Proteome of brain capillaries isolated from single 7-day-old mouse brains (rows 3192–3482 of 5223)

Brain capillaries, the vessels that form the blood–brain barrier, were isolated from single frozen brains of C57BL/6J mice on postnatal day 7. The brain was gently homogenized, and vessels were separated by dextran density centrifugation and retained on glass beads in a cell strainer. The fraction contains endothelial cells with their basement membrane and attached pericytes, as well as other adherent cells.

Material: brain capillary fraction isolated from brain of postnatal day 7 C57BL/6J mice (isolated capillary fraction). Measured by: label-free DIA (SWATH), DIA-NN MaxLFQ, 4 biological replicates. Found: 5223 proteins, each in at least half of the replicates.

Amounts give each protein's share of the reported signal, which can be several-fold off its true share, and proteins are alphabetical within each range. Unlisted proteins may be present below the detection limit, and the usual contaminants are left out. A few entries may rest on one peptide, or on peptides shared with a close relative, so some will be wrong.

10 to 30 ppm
Alanyl-tRNA editing protein Aarsd1 (Aarsd1); Phospholipid-transporting ATPase ABCA3 (Abca3); ATP-binding cassette sub-family B member 10, mitochondrial (Abcb10); Acyl-CoA-binding domain-containing protein 5 (Acbd5); Malonate--CoA ligase ACSF3, mitochondrial (Acsf3); Actin-related protein 10 (Actr10); Activin receptor type-1-like (Acvrl1); Activator of 90 kDa heat shock protein ATPase homolog 1 (Ahsa1); Alpha-2-HS-glycoprotein (Ahsg); Aminoacyl tRNA synthase complex-interacting multifunctional protein 2 (Aimp2); AH receptor-interacting protein (Aip); Aflatoxin B1 aldehyde reductase member 2 (Akr7a2); Mitochondrial 10-formyltetrahydrofolate dehydrogenase (Aldh1l2/Aldh1l1); Aldehyde dehydrogenase family 3 member B1 (Aldh3b1); GDP-Man:Man(3)GlcNAc(2)-PP-Dol alpha-1,2-mannosyltransferase (Alg11); Anaphase-promoting complex subunit 5 (Anapc5); Protein angel homolog 2 (Angel2); Anoctamin-8 (Ano8).
Amyloid beta precursor like protein 2 (Aplp2); Rho GTPase-activating protein 23 (Arhgap23); AT-rich interactive domain-containing protein 1B (Arid1b); Autophagy-related protein 9A (Atg9a); ATP synthase mitochondrial F1 complex assembly factor 2 (Atpaf2); Ataxin-10 (Atxn10); BAG family molecular chaperone regulator 5 (Bag5); Cholinesterase (Bche); Bleomycin hydrolase (Blmh); Bone morphogenetic protein receptor type-2 (Bmpr2); BCL2/adenovirus E1B 19 kDa protein-interacting protein 3-like (Bnip3l); Serine/threonine-protein kinase B-raf (Braf); C2 domain-containing protein 2 (C2cd2); Phospholipid transfer protein C2CD2L (C2cd2l); Complement C3 (C3); Calcyclin-binding protein (Cacybp); Cell adhesion molecule 2 (Cadm2); Calbindin (Calb1/Calb2).
Calcitonin gene-related peptide type 1 receptor (Calcrl); Peripheral plasma membrane protein CASK (Cask); Coiled-coil domain-containing protein 124 (Ccdc124); Macrosialin (Cd68); CD82 antigen (Cd82); CDK5 regulatory subunit-associated protein 3 (Cdk5rap3); CCAAT/enhancer-binding protein zeta (Cebpz); Cadherin EGF LAG seven-pass G-type receptor 3 (Celsr3); Centromere protein C (Cenpc); Neural cell adhesion molecule L1-like protein (Chl1); Chloride intracellular channel protein 4 (Clic4); Calsyntenin-1 (Clstn1); COX assembly mitochondrial protein 2 homolog (Cmc2); Metal transporter CNNM3 (Cnnm3); 2',3'-cyclic-nucleotide 3'-phosphodiesterase (Cnp); Cordon-bleu protein-like 1 (Cobll1); COP9 signalosome complex subunit 2 (Cops2); COP9 signalosome complex subunit 3 (Cops3).
COP9 signalosome complex subunit 4 (Cops4); COP9 signalosome complex subunit 5 (Cops5); COP9 signalosome complex subunit 8 (Cops8); Copine-6 (Cpne6); Copine-8 (Cpne8); Crk-like protein (Crkl); Cartilage acidic protein 1 (Crtac1); DDB1- and CUL4-associated factor 13 (Dcaf13); Dynactin subunit 6 (Dctn6); ATP-dependent RNA helicase DDX19A (Ddx19a); DENN domain-containing protein 11 (Dennd11); DENN domain-containing protein 3 (Dennd3); Diablo IAP-binding mitochondrial protein (Diablo); DnaJ homolog subfamily C member 16 (Dnajc16); A-type potassium channel modulatory protein DPP6 (Dpp6); Early endosome antigen 1 (Eea1); Protein EFR3 homolog B (Efr3b); Epidermal growth factor receptor (Egfr).
EARP and GARP complex-interacting protein 1 (Eipr1); ER membrane protein complex subunit 10 (Emc10); Ectonucleotide pyrophosphatase/phosphodiesterase family member 3 (Enpp3); Epidermal growth factor receptor substrate 15 (Eps15); ERI1 exoribonuclease 3 (Eri3); Exocyst complex component 1 (Exoc1); Exosome complex component MTR3 (Exosc6); Oxaloacetate tautomerase FAHD1, mitochondrial (Fahd1); Protein FAM171A2 (Fam171a2); Fibulin-1 (Fbln1); Adrenodoxin, mitochondrial (Fdx1); Ferredoxin-2, mitochondrial (Fdx2); Pre-mRNA 3'-end-processing factor FIP1 (Fip1l1); Fibronectin type III domain-containing protein 3B (Fndc3b); Cyclin-G-associated kinase (Gak); N-acetylgalactosamine-6-sulfatase (Galns); Gamma-glutamyl hydrolase (Ggh); Golgi-associated plant pathogenesis-related protein 1 (Glipr2).
Predicted gene, 56451 (Gm56451); GDP-mannose 4,6 dehydratase (Gmds); GMP synthase [glutamine-hydrolyzing] (Gmps); Glypican-2 (Gpc2); Protein C10 (Grcc10); Histone H1t (H1-6); HCLS1-associated protein X-1 (Hax1); Protein deacetylase HDAC6 (Hdac6); E3 ubiquitin-protein ligase HECW2 (Hecw2); Heat shock protein beta-1 (Hspb1); Hyccin (Hycc1); Islet cell autoantigen 1 (Ica1); Isopentenyl-diphosphate Delta-isomerase 1 (Idi1); Interferon gamma receptor 1 (Ifngr1); Immunoglobulin superfamily member 21 (Igsf21); U3 small nucleolar ribonucleoprotein protein IMP4 (Imp4); Inositol monophosphatase 1 (Impa1); Inosine-5'-monophosphate dehydrogenase 1 (Impdh1).
Inositol polyphosphate-4-phosphatase type I A (Inpp4a); Importin-5 (Ipo5); Iron-sulfur cluster assembly enzyme ISCU (Iscu); Isochorismatase domain-containing protein 1 (Isoc1); T-cell immunomodulatory protein (Itfg1); Integrin beta-4 (Itgb4); Intersectin-1 (Itsn1); Tyrosine-protein kinase JAK1 (Jak1); Jupiter microtubule associated homolog 1 (Jpt1); Histone acetyltransferase KAT7 (Kat7); Keratinocyte-associated transmembrane protein 2 (Kct2); BTB/POZ domain-containing protein KCTD16 (Kctd16/Kctd12); Histone-lysine N-methyltransferase KMT5C (Kmt5c); Kininogen-1 (Kng1); KRR1 small subunit processome component homolog (Krr1); Neural cell adhesion molecule L1 (L1cam); Ragulator complex protein LAMTOR2 (Lamtor2); Endoplasmic reticulum junction formation protein lunapark (Lnpk).
Leucine-rich repeat-containing protein 47 (Lrrc47); Membrane-associated guanylate kinase, WW and PDZ domain-containing protein 2 (Magi2); alpha-1,2-Mannosidase (Man1c1); Serine/threonine-protein kinase MARK1 (Mark1); Methionine adenosyltransferase 2 subunit beta (Mat2b); Mediator of RNA polymerase II transcription subunit 16 (Med16); Methionine aminopeptidase 1 (Metap1); Lysosomal dipeptide transporter MFSD1 (Mfsd1); E3 ubiquitin-protein ligase MGRN1 (Mgrn1); Ubiquitin carboxyl-terminal hydrolase MINDY-1 (Mindy1); Malonyl-CoA decarboxylase, mitochondrial (Mlycd); MORN repeat-containing 1 (Morn1); DBH-like monooxygenase protein 1 (Moxd1); Ras-related protein M-Ras (Mras); Large ribosomal subunit protein uL23m (Mrpl23); Small ribosomal subunit protein mS40 (Mrps18b); Small ribosomal subunit protein bS18m (Mrps18c); C-1-tetrahydrofolate synthase, cytoplasmic (Mthfd1).
Myogenesis-regulating glycosidase (Myorg); N-alpha-acetyltransferase 10 (Naa10); Neuron navigator 1 (Nav1); Neural cell adhesion molecule 2 (Ncam2); Nuclear cap-binding protein subunit 2 (Ncbp2); Nucleoporin NDC1 (Ndc1); Protein NDRG4 (Ndrg4); NADH dehydrogenase [ubiquinone] 1 alpha subcomplex subunit 1 (Ndufa1); Neurofibromin (Nf1); Nuclear transcription factor Y subunit beta (Nfyb); NLR family member X1 (Nlrx1); Nucleolar complex protein 3 homolog (Noc3l); Nucleolar protein 6 (Nol6); RNA cytosine C(5)-methyltransferase NSUN2 (Nsun2); Nucleoporin p58/p45 (Nup58); Nuclear valosin-containing protein-like (Nvl); MLV-related proviral Env polyprotein (P10404); Protein kinase C and casein kinase substrate in neurons protein 2 (Pacsin2).
Polyadenylate-binding protein-interacting protein 1 (Paip1); Bifunctional 3'-phosphoadenosine 5'-phosphosulfate synthase 1 (Papss1); Pericentriolar material 1 protein (Pcm1); Procollagen C-endopeptidase enhancer 1 (Pcolce); ProSAAS (Pcsk1n); Choline-phosphate cytidylyltransferase A (Pcyt1a); Peroxisomal membrane protein 11B (Pex11b); Peroxisomal biogenesis factor 3 (Pex3); Peroxisomal targeting signal 1 receptor (Pex5); Prefoldin subunit 2 (Pfdn2); Prefoldin subunit 5 (Pfdn5); ATP-dependent 6-phosphofructokinase, muscle type (Pfkm); GPI-N-acetylgalactosamine transferase PGAP4 (Pgap4); CDP-diacylglycerol--glycerol-3-phosphate 3-phosphatidyltransferase, mitochondrial (Pgs1); GPI alpha-1,4-mannosyltransferase I, stabilizing subunit (Pigx); Phosphoinositide 3-kinase regulatory subunit 4 (Pik3r4); Phosphatidylinositol transfer protein alpha isoform (Pitpna); Phospholipase D1 (Pld1).
Phospholipase D2 (Pld2); Plexin-A1 (Plxna1/Plxna2/Plxna4); Plexin-A2 (Plxna2); Plexin-B1 (Plxnb1); Phosphomevalonate kinase (Pmvk); DNA-directed RNA polymerase II subunit RPB11 (Polr2j); Liprin-beta-1 (Ppfibp1); Protein phosphatase 1 regulatory subunit 3E (Ppp1r3e); Serine/threonine-protein phosphatase 4 catalytic subunit (Ppp4c); Phosphoribosyl pyrophosphate synthase-associated protein 2 (Prpsap2); Proline-rich 36 (Prr36); Presenilin-1 (Psen1/Psen2); Pentatricopeptide repeat-containing protein 1, mitochondrial (Ptcd1); Prostaglandin G/H synthase 1 (Ptgs1); Tyrosine-protein phosphatase non-receptor type 1 (Ptpn1); Purine-rich element-binding protein gamma (Purg); Glycogen phosphorylase, muscle form (Pygm); Glutaminyl-peptide cyclotransferase-like protein (Qpctl).
Ras-related protein Rab-24 (Rab24); Ras-related protein Rab-31 (Rab31); Ras-related protein Rab-4A (Rab4a/Rab4b); RNA-binding protein 3 (Rbm3); RNA-binding motif, single-stranded-interacting protein 1 (Rbms1); E3 ubiquitin-protein ligase RBX1 (Rbx1); RNA 3'-terminal phosphate cyclase-like protein (Rcl1); Receptor expression-enhancing protein 1 (Reep1); Receptor expression-enhancing protein 3 (Reep3); Regulating synaptic membrane exocytosis protein 3 (Rims3); Ribonuclease T2-A (Rnaset2a/Rnaset2b); Rho-associated protein kinase 1 (Rock1/Rock2); Regulatory-associated protein of mTOR (Rptor); Myotubularin-related protein 13 (Sbf2/Sbf1); Protein strawberry notch homolog 1 (Sbno1/Sbno2); SR-related and CTD-associated factor 8 (Scaf8/Scaf4); Sec24-related gene family, member D (S. cerevisiae) (Sec24d); Selenoprotein M (Selenom).
Vesicle transport protein SFT2B (Sft2d2); Sideroflexin-2 (Sfxn2); SH3 domain-binding glutamic acid-rich-like protein 3 (Sh3bgrl3); SH3 and multiple ankyrin repeat domains protein 3 (Shank3); Sialoadhesin (Siglec1); NAD-dependent protein deacetylase sirtuin-2 (Sirt2); Solute carrier family 13 (sodium/sulfate symporters), member 4 (Slc13a4); Mitochondrial glutamate carrier 2 (Slc25a18); High affinity copper uptake protein 1 (Slc31a1); Vesicular inhibitory amino acid transporter (Slc32a1); CMP-sialic acid transporter (Slc35a1); Zinc transporter ZIP11 (Slc39a11); Sodium/hydrogen exchanger 1 (Slc9a1); Beta-synuclein (Sncb); Sorting nexin-12 (Snx12); Spondin-1 (Spon1); Sepiapterin reductase (Spr); Splicing regulatory glutamine/lysine-rich protein 1 (Srek1).
Signal recognition particle subunit SRP54 (Srp54); Cohesin subunit SA-2 (Stag2/Stag1); STARD3 N-terminal-like protein (Stard3nl); Signal transducer and transcription activator 6 (Stat6); Serine/threonine-protein kinase 25 (Stk25); CST complex subunit STN1 (Stn1); Syntaxin-18 (Stx18); Syntaxin-binding protein 5 (Stxbp5); Synaptic vesicle glycoprotein 2A (Sv2a); Synaptotagmin-13 (Syt13); Translational activator of cytochrome c oxidase 1 (Taco1); Transcription initiation factor TFIID subunit 7 (Taf7); Threonine--tRNA ligase 1, cytoplasmic (Tars1); Tubulin-specific chaperone A (Tbca); Tuftelin-interacting protein 11 (Tfip11); THO complex subunit 7 homolog (Thoc7); Transmembrane protein 106B (Tmem106b); Transmembrane protein 160 (Tmem160).
Membralin (Tmem259); Trimeric intracellular cation channel type B (Tmem38b); DGAT1/2-independent enzyme synthesizing storage lipids (Tmem68); Tensin-2 (Tns2); Toll-interacting protein (Tollip); Tumor protein D52 (Tpd52); Trafficking protein particle complex subunit 12 (Trappc12); Transient receptor potential cation channel subfamily V member 2 (Trpv2); Translin (Tsn); Tetraspanin-15 (Tspan15); Tetratricopeptide repeat protein 7B (Ttc7b); Gamma-tubulin complex component 2 (Tubgcp2); Thioredoxin domain-containing protein 15 (Txndc15); Ubiquitin-protein ligase E3A (Ube3a); Ubiquitin-like protein 4A (Ubl4a); Ubiquilin-1 (Ubqln1); E3 UFM1-protein ligase 1 (Ufl1); Nucleolar pre-ribosomal-associated protein 1 (Urb1).
Ubiquitin carboxyl-terminal hydrolase 14 (Usp14); Ubiquitin carboxyl-terminal hydrolase 4 (Usp4/Usp15/Usp11); U3 small nucleolar RNA-associated protein 6 homolog (Utp6); Protein VAC14 homolog (Vac14); Vang-like protein 1 (Vangl1); Valine--tRNA ligase, mitochondrial (Vars2); Vacuolar protein sorting-associated protein 16 homolog (Vps16); Vacuolar protein sorting-associated protein 37C (Vps37c); Vacuolar protein sorting-associated protein 51 homolog (Vps51); Actin-binding protein WASF1 (Wasf1); WD repeat-containing protein 3 (Wdr3); WD repeat-containing protein 7 (Wdr7); DNA repair protein XRCC1 (Xrcc1); Tyrosine--tRNA ligase, mitochondrial (Yars2); Zinc finger and BTB domain-containing protein 20 (Zbtb20); Zinc finger C2HC domain-containing protein 1A (Zc2hc1a); Palmitoyltransferase ZDHHC3 (Zdhhc3); Zinc finger protein 512B (Zfp512b).
Zinc finger protein 148 (Znf148); Zinc finger protein 638 (Znf638); Zyxin (Zyx).